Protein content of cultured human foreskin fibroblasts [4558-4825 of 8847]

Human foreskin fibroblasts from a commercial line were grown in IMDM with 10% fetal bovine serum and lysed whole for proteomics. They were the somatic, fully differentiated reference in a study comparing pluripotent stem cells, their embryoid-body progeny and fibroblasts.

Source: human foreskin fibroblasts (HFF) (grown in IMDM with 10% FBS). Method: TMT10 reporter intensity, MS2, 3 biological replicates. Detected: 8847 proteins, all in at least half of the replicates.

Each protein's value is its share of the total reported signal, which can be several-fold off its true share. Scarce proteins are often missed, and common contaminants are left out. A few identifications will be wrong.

Gene	Description	Amount (ppm)
SPAG7	Sperm-associated antigen 7	40
WDSUB1	WD repeat, SAM and U-box domain-containing protein 1	40
LPIN2	Phosphatidate phosphatase LPIN2	40
GTF2B	Transcription initiation factor IIB	40
IFRD1	Interferon-related developmental regulator 1	40
CD151	CD151 antigen	40
NCOA2	Nuclear receptor coactivator 2	40
DR1	Protein Dr1	40
TTC5	Tetratricopeptide repeat protein 5	40
POLR3D	DNA-directed RNA polymerase III subunit RPC4	40
MACO1	Macoilin	40
PLXND1	Plexin-D1	40
TMED4	Transmembrane emp24 domain-containing protein 4	40
PJA1	E3 ubiquitin-protein ligase Praja-1	40
AUH	Methylglutaconyl-CoA hydratase, mitochondrial	40
WWC2	Protein WWC2	40
WDR59	GATOR2 complex protein WDR59	40
MPP1	55 kDa erythrocyte membrane protein	40
MRPL48	Large ribosomal subunit protein mL48	40
NTM	Neurotrimin	40
EPM2AIP1	EPM2A-interacting protein 1	40
GTF2H4	General transcription factor IIH subunit 4	40
MRPS25	Small ribosomal subunit protein mS25	40
DLG3	Disks large homolog 3	40
EPHB2	Ephrin type-B receptor 2	39
UBQLN2	Ubiquilin-2	39
RASSF2	Ras association domain-containing protein 2	39
USP13	Ubiquitin carboxyl-terminal hydrolase 13	39
FNBP4	Formin-binding protein 4	39
RANBP9	Ran-binding protein 9	39
PHF8	Histone lysine demethylase PHF8	39
CPNE2	Copine-2	39
NEO1	Neogenin	39
OTUD7B	OTU domain-containing protein 7B	39
HDHD2	Haloacid dehalogenase-like hydrolase domain-containing protein 2	39
ARL8A	ADP-ribosylation factor-like protein 8A	39
NFIC	Nuclear factor 1 C-type	39
OSTC	Oligosaccharyltransferase complex subunit OSTC	39
BGN	Biglycan	39
SLC38A1	Sodium-coupled neutral amino acid symporter 1	39
POLR2L	DNA-directed RNA polymerases I, II, and III subunit RPABC5	39
GNG5	Guanine nucleotide-binding protein G(I)/G(S)/G(O) subunit gamma-5	39
SDC4	Syndecan-4	39
WDR47	WD repeat-containing protein 47	39
SCAMP4	Secretory carrier-associated membrane protein 4	39
OSTF1	Osteoclast-stimulating factor 1	39
CFAP298	Cilia- and flagella-associated protein 298	39
PRR5-ARHGAP8	PRR5-ARHGAP8 readthrough	39
KDM6A	Lysine-specific demethylase 6A	39
RAD17	Cell cycle checkpoint protein RAD17	39
PASK	PAS domain-containing serine/threonine-protein kinase	39
QRSL1	Glutamyl-tRNA(Gln) amidotransferase subunit A, mitochondrial	39
SVEP1	Sushi, von Willebrand factor type A, EGF and pentraxin domain-containing protein 1	39
PHF23	PHD finger protein 23	39
ARL2BP	ADP-ribosylation factor-like protein 2-binding protein	39
ATL1	Atlastin-1	39
FAT4	Protocadherin Fat 4	39
GALM	Galactose mutarotase	39
RALGPS2	Ras-specific guanine nucleotide-releasing factor RalGPS2	39
MASP1	Mannan-binding lectin serine protease 1	39
SAP130	Histone deacetylase complex subunit SAP130	39
ALDH1A3	Retinaldehyde dehydrogenase 3	39
RALGAPA2	Ral GTPase-activating protein subunit alpha-2	39
TOMM22	Mitochondrial import receptor subunit TOM22 homolog	39
CHPF2	Chondroitin sulfate glucuronyltransferase	39
TMEM87B	Transmembrane protein 87B	39
BCS1L	Mitochondrial chaperone BCS1	39
PIBF1	Progesterone-induced-blocking factor 1	39
PDZD11	PDZ domain-containing protein 11	39
NME3	Nucleoside diphosphate kinase 3	39
CDA	Cytidine deaminase	39
SELENOH	Selenoprotein H	39
ATG12	Ubiquitin-like protein ATG12	39
CAMK2G	calcium/calmodulin-dependent protein kinase	39
MAPK7	Mitogen-activated protein kinase 7	39
NSMAF	Protein FAN	39
EMC3	ER membrane protein complex subunit 3	39
SFRP1	Secreted frizzled-related protein 1	39
WASH3P/WASH2P/WASHC1	Putative WAS protein family homolog 3	39
ATRN	Attractin	39
NTMT1	N-terminal Xaa-Pro-Lys N-methyltransferase 1	39
OCIAD1	OCIA domain-containing protein 1	39
KPNA3	Importin subunit alpha-4	39
KDM4B	Lysine-specific demethylase 4B	39
PDK1	[Pyruvate dehydrogenase (acetyl-transferring)] kinase isozyme 1, mitochondrial	39
GPCPD1	Glycerophosphocholine phosphodiesterase GPCPD1	38
H1-1	Histone H1.1	38
RAB22A	Ras-related protein Rab-22A	38
GPAA1	GPI-anchor transamidase component GPAA1	38
NEDD4	E3 ubiquitin-protein ligase NEDD4	38
ORC4	Origin recognition complex subunit 4	38
RHOT2	Mitochondrial Rho GTPase 2	38
TAF4	Transcription initiation factor TFIID subunit 4	38
MRPS12	Small ribosomal subunit protein uS12m	38
DYSF	Dysferlin	38
COPS8	COP9 signalosome complex subunit 8	38
SNRPF	Small nuclear ribonucleoprotein F	38
AMFR	E3 ubiquitin-protein ligase AMFR	38
TRADD	Tumor necrosis factor receptor type 1-associated DEATH domain protein	38
GABARAPL2	Gamma-aminobutyric acid receptor-associated protein-like 2	38
RDH14	Retinol dehydrogenase 14	38
MAPKAPK3	MAP kinase-activated protein kinase 3	38
TSPAN3	Tetraspanin-3	38
RBM45	RNA-binding protein 45	38
VAMP4	Vesicle-associated membrane protein 4	38
UBE2D3	Ubiquitin-conjugating enzyme E2 D3	38
ZDHHC20	Palmitoyltransferase ZDHHC20	38
NMI	N-myc-interactor	38
WDR89	WD repeat-containing protein 89	38
DCP1A	mRNA-decapping enzyme 1A	38
SPRYD4	SPRY domain-containing protein 4	38
MRTFA	Myocardin-related transcription factor A	38
ACTR1B	Beta-centractin	38
MRPS35	Small ribosomal subunit protein mS35	38
KHNYN	Protein KHNYN	38
PYCR3	Pyrroline-5-carboxylate reductase 3	38
PVR	Poliovirus receptor	38
PHACTR4	Phosphatase and actin regulator 4	38
OSTM1	Osteopetrosis-associated transmembrane protein 1	38
JTB	Protein JTB	38
ELMOD2	ELMO domain-containing protein 2	38
THBS2	Thrombospondin-2	38
CHD1L	Chromodomain-helicase-DNA-binding protein 1-like	38
VEZT	Vezatin	38
RPS29	Small ribosomal subunit protein uS14	38
PPHLN1	Periphilin 1	38
EXOSC5	Exosome complex component RRP46	38
UBAC1	Ubiquitin-associated domain-containing protein 1	38
CCDC59	Thyroid transcription factor 1-associated protein 26	38
MRPS7	Small ribosomal subunit protein uS7m	38
ZDHHC13	Palmitoyltransferase ZDHHC13	38
TOR1B	Torsin-1B	38
MGMT	Methylated-DNA--protein-cysteine methyltransferase	38
GNB1L	Guanine nucleotide-binding protein subunit beta-like protein 1	38
COPS7B	COP9 signalosome complex subunit 7b	38
POLR2J	DNA-directed RNA polymerase II subunit RPB11-a	38
GPALPP1	GPALPP motifs-containing protein 1	38
MRS2	Magnesium transporter MRS2 homolog, mitochondrial	38
MEX3A	RNA-binding protein MEX3A	38
HELZ2	3'-5' exoribonuclease HELZ2	38
CLK3	Dual specificity protein kinase CLK3	38
LAMTOR4	Ragulator complex protein LAMTOR4	38
IGSF8	Immunoglobulin superfamily member 8	38
UBE2L6	Ubiquitin/ISG15-conjugating enzyme E2 L6	38
CHEK2	Serine/threonine-protein kinase Chk2	38
LACTB2	Endoribonuclease LACTB2	37
MTA3	Metastasis-associated protein MTA3	37
AP4E1	AP-4 complex subunit epsilon-1	37
CASP2	Caspase-2	37
MRPL41	Large ribosomal subunit protein mL41	37
HDHD5	Haloacid dehalogenase-like hydrolase domain-containing 5	37
MID1IP1	Mid1-interacting protein 1	37
ZNF451	E3 SUMO-protein ligase ZNF451	37
CWC15	Spliceosome-associated protein CWC15 homolog	37
NMT2	Glycylpeptide N-tetradecanoyltransferase 2	37
WBP4	WW domain-binding protein 4	37
COLEC12	Collectin-12	37
GPT2	Alanine aminotransferase 2	37
ERCC4	DNA repair endonuclease XPF	37
FN3K	Fructosamine-3-kinase	37
INTS11	Integrator complex subunit 11	37
NFRKB	Nuclear factor related to kappa-B-binding protein	37
SYNPO2	Synaptopodin-2	37
UTP3	Something about silencing protein 10	37
CDC42BPG	Serine/threonine-protein kinase MRCK gamma	37
TRIM4	E3 ubiquitin-protein ligase TRIM4	37
MTM1	Myotubularin	37
PEX16	Peroxisomal membrane protein PEX16	37
TAF5	Transcription initiation factor TFIID subunit 5	37
SDC2	Syndecan-2	37
COQ8B	Atypical kinase COQ8B, mitochondrial	37
MAD2L2	Mitotic spindle assembly checkpoint protein MAD2B	37
MED18	Mediator of RNA polymerase II transcription subunit 18	37
EXTL2	Exostosin-like 2	37
SMG7	Nonsense-mediated mRNA decay factor SMG7	37
GATD1	Glutamine amidotransferase-like class 1 domain-containing protein 1	37
RBIS	Ribosomal biogenesis factor	37
MORC3	MORC family CW-type zinc finger protein 3	37
ZNF280C	Zinc finger protein 280C	37
DUS3L	tRNA-dihydrouridine(47) synthase [NAD(P)(+)]-like	37
LIMS1	LIM and senescent cell antigen-like-containing domain protein 1	37
SLC33A1	Acetyl-coenzyme A transporter 1	37
MAEA	E3 ubiquitin-protein transferase MAEA	37
RIOK3	Serine/threonine-protein kinase RIO3	37
NOP10	H/ACA ribonucleoprotein complex subunit 3	37
CEBPB	CCAAT/enhancer-binding protein beta	37
EHHADH	Peroxisomal bifunctional enzyme	37
CDK5RAP1	Mitochondrial tRNA methylthiotransferase CDK5RAP1	37
BUD13	BUD13 homolog	37
RPA3	Replication protein A 14 kDa subunit	37
BAG5	BAG family molecular chaperone regulator 5	37
LZTR1	Leucine-zipper-like transcriptional regulator 1	37
PRKACB	cAMP-dependent protein kinase catalytic subunit beta	37
TCF7L2	Transcription factor 7-like 2	37
SNAPIN	SNARE-associated protein Snapin	37
ZDHHC17	Palmitoyltransferase ZDHHC17	37
ATAD2	ATPase family AAA domain-containing protein 2	37
MNAT1	CDK-activating kinase assembly factor MAT1	37
EMC4	ER membrane protein complex subunit 4	37
HMG20A	High mobility group protein 20A	37
NSL1	Kinetochore-associated protein NSL1 homolog	37
AP3M2	AP-3 complex subunit mu-2	37
OSBPL2	Oxysterol-binding protein-related protein 2	37
CYTH3	Cytohesin-3	37
ATP8B1	Phospholipid-transporting ATPase IC	36
STK11IP	Serine/threonine-protein kinase 11-interacting protein	36
SYNPO	Synaptopodin	36
SETD1A	Histone-lysine N-methyltransferase SETD1A	36
ACSS3	Acyl-CoA synthetase short-chain family member 3, mitochondrial	36
SMPDL3A	Cyclic GMP-AMP phosphodiesterase SMPDL3A	36
GPATCH4	G patch domain-containing protein 4	36
MAN1A2	Mannosyl-oligosaccharide 1,2-alpha-mannosidase IB	36
PIK3R1	Phosphatidylinositol 3-kinase regulatory subunit alpha	36
BRD1	Bromodomain-containing protein 1	36
SLC7A3	Cationic amino acid transporter 3	36
FTL	Ferritin light chain	36
IRS1	Insulin receptor substrate 1	36
DNAJB2	DnaJ homolog subfamily B member 2	36
CDK6	Cyclin-dependent kinase 6	36
SUGP1	SURP and G-patch domain-containing protein 1	36
TTF1	Transcription termination factor 1	36
KANK4	KN motif and ankyrin repeat domain-containing protein 4	36
MASTL	Serine/threonine-protein kinase greatwall	36
FLRT3	Leucine-rich repeat transmembrane protein FLRT3	36
SHPK	Sedoheptulokinase	36
MED6	Mediator of RNA polymerase II transcription subunit 6	36
SLC8A1	Sodium/calcium exchanger 1	36
AP1G2	AP-1 complex subunit gamma-like 2	36
PRCC	Proline-rich protein PRCC	36
KGD4	Alpha-ketoglutarate dehydrogenase component 4	36
NDUFAF3	NADH dehydrogenase [ubiquinone] 1 alpha subcomplex assembly factor 3	36
NUDT15	Nucleotide triphosphate diphosphatase NUDT15	36
COX6B1	Cytochrome c oxidase subunit 6B1	36
TFAP2A	Transcription factor AP-2-alpha	36
KCNMA1	Calcium-activated potassium channel subunit alpha-1	36
SKP2	S-phase kinase-associated protein 2	36
THG1L	Probable tRNA(His) guanylyltransferase	36
TANK	TRAF family member-associated NF-kappa-B activator	36
MAST2	Microtubule-associated serine/threonine-protein kinase 2	36
RGPD5	RANBP2-like and GRIP domain-containing protein 5/6	36
UBL5	Ubiquitin-like protein 5	36
NUDT16L1	Tudor-interacting repair regulator protein	36
DENND5A	DENN domain-containing protein 5A	36
ZNF483	Zinc finger protein 483	36
DNAJC16	DnaJ homolog subfamily C member 16	36
ANKRD50	Ankyrin repeat domain-containing protein 50	36
DCTPP1	dCTP pyrophosphatase 1	36
MGAT2	Alpha-1,6-mannosyl-glycoprotein 2-beta-N-acetylglucosaminyltransferase	36
HAUS1	HAUS augmin-like complex subunit 1	36
HEMK2	Methyltransferase HEMK2	36
STK3	Serine/threonine-protein kinase 3	36
HIRIP3	HIRA-interacting protein 3	35
INTS10	Integrator complex subunit 10	35
SPRYD7	SPRY domain-containing protein 7	35
APC	Adenomatous polyposis coli protein	35
YJU2	Splicing factor YJU2	35
GPAT4	Glycerol-3-phosphate acyltransferase 4	35
RPL37	Large ribosomal subunit protein eL37	35
ADGRL2	Adhesion G protein-coupled receptor L2	35
SGO2	Shugoshin 2	35
BCAR3	Breast cancer anti-estrogen resistance protein 3	35
KNSTRN	Small kinetochore-associated protein	35
TRPT1	tRNA 2'-phosphotransferase 1	35
CCNB1	G2/mitotic-specific cyclin-B1	35
FBXO38	F-box only protein 38	35
TIMM23/TIMM23B	Mitochondrial import inner membrane translocase subunit Tim23	35
ACP2	Lysosomal acid phosphatase	35
CST3	Cystatin-C	35